Title: Homo sapiens SIRT1, NAD-dependent protein deacetylase sirtuin-1 [Q96EB6] (entries 1 to 195 of 390)

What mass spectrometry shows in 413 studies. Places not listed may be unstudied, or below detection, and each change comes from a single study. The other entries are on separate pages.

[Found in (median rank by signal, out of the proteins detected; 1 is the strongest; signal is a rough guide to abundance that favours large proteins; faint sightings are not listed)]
- MelJuSo cells; #340 of 6700 (1 study)
- cervical squamous cell carcinoma cells; #940 of 6300 (1 study)
- MAST109 cells; #1600 of 8700 (1 study)
- Mast97 cells; #1800 of 8700 (1 study)
- soleus muscle; #1500 of 5800 (1 study)
- ovarian clear cell carcinoma cells; #1500 of 6100 (1 study)
- embryoid bodies; #1700 of 7200 (1 study)
- GSC456 glioblastoma stem cells; #1700 of 7000 (1 study)
- trophectoderm-like cells; #2100 of 8600 (1 study)
- KBM-7 cells; #2000 of 7500 (1 study)
- naive pluripotent stem cells; #1500 of 4300 (1 study)
- NALM-6 cells; #2200 of 8100 (1 study)
- CHME3 cells; #1500 of 3800 (1 study)
- iPS cells; #1400 of 3400 (5 studies, 960 to 3400)
- hESC-derived organoids; #2100 of 7200 (1 study)
- GP2d cells; #2000 of 6200 (1 study)
- cholangiocytes; #2200 of 7500 (1 study)
- embryonic stem cells; #2100 of 7200 (5 studies, 1300 to 2600)
- Caco-2 cells; #2100 of 7100 (2 studies, 1600 to 2700)
- pluripotent stem cells; #1900 of 5600 (1 study)
- KCNR cells; #2400 of 8700 (1 study)
- HaCaT cells (Homo sapiens with Human alphaherpesvirus 1); #2000 of 5800 (1 study)
- RC-K8 cells; #2400 of 7800 (1 study)
- NT2-D1 cells; #2000 of 4800 (1 study)
- Ewing sarcoma xenograft tumors (Homo sapiens with Mus musculus); #2200 of 5600 (1 study)
- K029A cells; #2500 of 6600 (1 study)
- T-ALL cells; #2600 of 7500 (1 study)
- OCI-Ly1 cells; #2700 of 7900 (1 study)
- 1321N1 cells; #3200 of 11000 (1 study)
- induced pluripotent stem cells; #2700 of 7700 (14 studies, middle half 2000 to 3400)
- iPSC-derived neurons; #2400 of 6300 (4 studies, 2100 to 5100)
- 293T cells; #2700 of 7600 (1 study)
- 293T cells (Homo sapiens with Severe acute respiratory syndrome coronavirus 2); #2800 of 7600 (1 study)
- stem cell-derived cerebral organoids; #2400 of 5600 (1 study)
- LM2 cells; #2800 of 7400 (1 study)
- lymphoma cell lines; #3100 of 9100 (1 study)
- A549 cells (Homo sapiens with Severe acute respiratory syndrome coronavirus 2); #2500 of 6000 (2 studies, 2100 to 2900)
- COR-L24 cells; #3000 of 8500 (1 study)
- cardiac organoids; #2700 of 6600 (1 study)
- SEM cells; #3000 of 8100 (1 study)
- MIA PaCa-2 cells; #2700 of 6500 (6 studies, 1700 to 5000)
- Ishikawa cells; #2800 of 6800 (1 study)
- U937 cells; #2800 of 6800 (2 studies, 2600 to 3000)
- endometrium; #2100 of 4000 (1 study)
- MOLT-4 cells; #2400 of 5000 (1 study)
- LS180 cells; #3600 of 11000 (1 study)
- OVCAR-8 cells; #2800 of 6600 (1 study)
- K562 cells; #2900 of 7100 (15 studies, middle half 2200 to 3900)
- LM3 cells; #2500 of 5300 (1 study)
- iPSC-derived cardiomyocytes; #3200 of 8600 (2 studies, 3100 to 3300)
- iPSC-derived neuronal cells; #3000 of 7600 (1 study)
- U2OS cells; #3000 of 7400 (9 studies, middle half 2500 to 4400)
- HEK293 cells; #2900 of 7100 (28 studies, middle half 2500 to 3800)
- A549-ACE2 cells; #2800 of 6300 (1 study)
- cancer cell lines; #2900 of 6900 (2 studies, 2700 to 3100)
- Caco-2 cells (Homo sapiens with Severe acute respiratory syndrome coronavirus 2); #2800 of 6100 (2 studies, 2700 to 2800)
- NCI-H1568 cells; #3000 of 7200 (1 study)
- TEX cells; #2900 of 6800 (1 study)
- BT-549 cells; #3000 of 7000 (3 studies, 1500 to 3000)
- HFFF2 cells (Homo sapiens with Human betaherpesvirus 5); #2900 of 6800 (1 study)
- Kasumi-1 cells; #2400 of 4300 (2 studies, 2000 to 2700)
- A549-ACE2 cells (Homo sapiens with Severe acute respiratory syndrome coronavirus 2); #2900 of 6300 (1 study)
- pancreatic cancer cells; #3000 of 7000 (2 studies, 2100 to 4000)
- JJN-3 cells; #3300 of 8400 (1 study)
- HEK293T cells; #2900 of 6400 (26 studies, middle half 2300 to 3600)
- 2102Ep cells; #2100 of 3200 (1 study)
- HAP1 cells; #3100 of 7100 (10 studies, middle half 2300 to 3600)
- OECM-1 cells; #3000 of 6700 (1 study)
- TIG-3 cells; #3000 of 6700 (1 study)
- MDA-MB-468 cells; #3500 of 8800 (2 studies, 3300 to 3700)
- Flp-In T-REx 293 cells; #3400 of 8300 (1 study)
- HLE-B3 cells; #2600 of 4600 (1 study)
- H9 embryonic stem cells; #2500 of 4600 (1 study)
- mammary xenograft tumor (Homo sapiens with Mus musculus); #3400 of 8100 (1 study)
- NCI-H2030 cells; #3000 of 6200 (1 study)
- fibroblasts (Homo sapiens with human cytomegalovirus); #3100 of 6600 (1 study)
- DKFZ-BT66 cells; #3000 of 5700 (1 study)
- fibroblasts (Homo sapiens with Human betaherpesvirus 5); #3200 of 6900 (1 study)
- HCT-15 cells; #3000 of 5900 (2 studies, 2900 to 3100)
- JeKo-1 cells; #2900 of 5500 (1 study)
- giant cell tumor of bone cells; #3300 of 7000 (1 study)
- SH-SY5Y cells; #3500 of 7500 (11 studies, middle half 2500 to 4100)
- T47D cells; #3000 of 5800 (2 studies, 2800 to 3300)
- HMy2.C1R cells; #3500 of 7700 (1 study)
- RKO cells; #3400 of 7100 (4 studies, 2000 to 4200)
- iPSC-derived neural cells; #3600 of 8300 (1 study)
- iPSC-derived cardiac cells; #3300 of 6800 (1 study)
- iPSC-derived cardiomyocyte differentiation culture; #2700 of 4400 (1 study)
- MM.1S cells; #3400 of 7000 (3 studies, 2900 to 4100)
- ChiPS4 cells; #2500 of 3900 (1 study)
- SK-MEL-28 cells; #4200 of 11000 (1 study)
- BE(2)-C cells; #2400 of 3500 (1 study)
- U1 cells (Homo sapiens with Human immunodeficiency virus 1); #3300 of 6400 (1 study)
- DKFZ-BT40 cells; #3100 of 5600 (1 study)
- HPAC cells; #3200 of 6100 (1 study)
- NCI-H929 cells; #3800 of 8500 (1 study)
- A2780 cells; #3600 of 7600 (2 studies, 3400 to 3700)
- NCI-H660 cells; #4000 of 9500 (1 study)
- PC-3 cells; #3600 of 7500 (5 studies, 2600 to 4800)
- osteosarcoma cells; #3500 of 7100 (1 study)
- HFFF-TERT fibroblasts (Homo sapiens with human cytomegalovirus); #3200 of 5800 (1 study)
- MEL202 R625G-DEG cells; #3700 of 7900 (1 study)
- NB1 cells; #3800 of 8300 (2 studies, 2500 to 5100)
- SUM159PT cells; #3500 of 6800 (2 studies, 3400 to 3500)
- HT-29 cells; #3600 of 7500 (3 studies, 3300 to 6200)
- UM-UC-3 cells; #3000 of 5200 (1 study)
- SW620 cells; #3600 of 7300 (2 studies, 3300 to 4000)
- neuroblastoma cells; #2600 of 3800 (1 study)
- SK-N-BE(2) cells (Homo sapiens with Human alphaherpesvirus 3); #3200 of 5600 (1 study)
- HL-60 cells; #3200 of 5600 (2 studies)
- KM12L4a cells; #3200 of 5600 (1 study)
- medulloblastoma; #3700 of 7200 (1 study)
- glioblastoma cells; #3700 of 7200 (1 study)
- SU.86.86 cells; #3800 of 7900 (1 study)
- Calu-3 cells; #3700 of 7400 (2 studies, 3200 to 4200)
- Huh7 cells (Homo sapiens with Severe acute respiratory syndrome coronavirus 2); #3800 of 7600 (1 study)
- Huh7 cells; #3800 of 7600 (5 studies, 3100 to 5400)
- HCT116 cells; #3600 of 6700 (16 studies, middle half 3300 to 4100)
- Panc-1 cells; #3500 of 6600 (5 studies, 2300 to 4200)
- A549 cells; #3700 of 7300 (15 studies, middle half 3000 to 4400)
- MDA-MB-231 cells; #3700 of 7000 (9 studies, middle half 3500 to 4700)
- iPSC-derived macrophages; #4200 of 9100 (1 study)
- HT-1080 cells; #4000 of 8500 (2 studies, 3800 to 4300)
- DU145 cells; #3400 of 6000 (1 study)
- mesangial cells; #3600 of 6800 (1 study)
- cultured breast cell line; #3700 of 6900 (1 study)
- MCF7 and T47D cells; #3800 of 7400 (1 study)
- Flp-In 293 cells; #3900 of 7700 (1 study)
- iPSC-derived retinal pigment epithelium; #3800 of 7600 (1 study)
- foreskin fibroblasts; #3800 of 7200 (1 study)
- MCF-7 cells; #3900 of 7800 (11 studies, middle half 3300 to 4300)
- tumor; #3500 of 6200 (1 study)
- T24 cells; #3900 of 7700 (2 studies, 2400 to 5400)
- H4 cells; #3200 of 5100 (1 study)
- neural stem cells; #4100 of 8400 (2 studies, 3900 to 4200)
- Merkel cell carcinoma xenograft tumor (Homo sapiens with Mus musculus); #4600 of 11000 (1 study)
- Jurkat cells; #3900 of 7500 (7 studies, 1500 to 4200)
- SK-MEL-147 cells; #4000 of 8000 (1 study)
- Panc 10.05 cells; #3400 of 5500 (1 study)
- mammary epithelial and breast cancer cell lines; #3000 of 4300 (1 study)
- Ewing sarcoma cells; #3900 of 7300 (1 study)
- DLD-1 cells; #4400 of 9300 (2 studies, 3800 to 5000)
- SK-N-SH cells (Homo sapiens with Severe acute respiratory syndrome coronavirus 2); #3100 of 4600 (1 study)
- SK-N-BE(2) cells; #3800 of 6800 (2 studies, 3300 to 4200)
- KMS-34 cells; #3100 of 4700 (1 study)
- BLM cells; #4000 of 7700 (1 study)
- HFFF-TERT fibroblasts (Homo sapiens with Human betaherpesvirus 5); #3900 of 7000 (2 studies, 3400 to 4300)
- QBI-293 cells; #3900 of 7000 (1 study)
- AML cells; #3600 of 6200 (2 studies, 3500 to 3800)
- A549 cells (Homo sapiens with Influenza A virus); #4300 of 8600 (3 studies, 3700 to 4900)
- neurons; #3500 of 5800 (1 study)
- testis; #3500 of 5700 (1 study)
- A549-hACE2 cells (Homo sapiens with Severe acute respiratory syndrome coronavirus 2); #3800 of 6700 (1 study)
- HFFF2 cells; #3900 of 6700 (1 study)
- DAOY cells; #4000 of 7000 (1 study)
- HEK293 Flp-In cells; #4400 of 8400 (1 study)
- EBC-1 cells; #4000 of 7100 (1 study)
- A549-hACE2 cells; #3900 of 6700 (1 study)
- bone marrow plasma cells; #3700 of 5900 (1 study)
- KYSE-270 cells; #4300 of 8300 (1 study)
- H460 cells; #3900 of 6500 (1 study)
- VCaP cells; #3800 of 6300 (2 studies, 3600 to 4000)
- double-positive cells; #3700 of 5800 (1 study)
- A549 cells (Homo sapiens with Human adenovirus C serotype 5); #3600 of 5600 (1 study)
- OE33 cells; #3600 of 5500 (1 study)
- fibroblasts (Homo sapiens with Murine respirovirus); #4100 of 7300 (1 study)
- Calu-3 cells (Homo sapiens with Severe acute respiratory syndrome coronavirus 2); #4200 of 7400 (3 studies, 3200 to 4500)
- fibroblasts; #4100 of 7300 (1 study)
- colon cancer cells; #3800 of 6100 (1 study)
- 22Rv1 cells; #3500 of 5200 (3 studies, 2600 to 3900)
- BT-474 cells; #4200 of 7300 (2 studies, 3000 to 5400)
- induced neurons; #4300 of 7600 (3 studies, 2500 to 4600)
- A375 cells; #4200 of 7400 (4 studies, 3900 to 4800)
- neural progenitor cells; #4200 of 7300 (3 studies, 3600 to 4700)
- SNU-C5 cells (Homo sapiens with Escherichia coli); #4700 of 9100 (1 study)
- LP-1 cells; #4400 of 8100 (1 study)
- MD55A3 cells; #4300 of 7700 (1 study)
- THP-1 cells; #3800 of 5900 (3 studies, 2600 to 3800)
- SNU-C5 cells; #4400 of 8000 (1 study)
- mesenchymal stem cells; #4200 of 7200 (2 studies, 3800 to 4600)
- LNCaP AI cells; #4100 of 6700 (1 study)
- hTERT RPE-1 cells; #4400 of 7800 (2 studies, 4200 to 4600)
- NCI-H1975 cells; #4400 of 7900 (1 study)
- bone marrow mesenchymal stem cells; #4200 of 7100 (1 study)
- A673 cells; #3800 of 5900 (2 studies, 3300 to 4400)
- LNCaP cells; #4100 of 6700 (3 studies, 3900 to 5600)
- HMC3 cells; #4500 of 8100 (2 studies, 3800 to 5200)
- cancer-associated fibroblasts; #4000 of 6400 (1 study)
- D283 Med cells; #4900 of 9600 (1 study)
- TT cells; #4600 of 8100 (1 study)
- Ramos cells; #4100 of 6700 (2 studies, 4100 to 4200)
- SNU-423 cells; #4100 of 6600 (1 study)
- differentiated neural progenitor cells; #3900 of 5900 (1 study)
- iPSC-derived microglia; #4100 of 6500 (1 study)
- GAMG cells; #4400 of 7400 (1 study)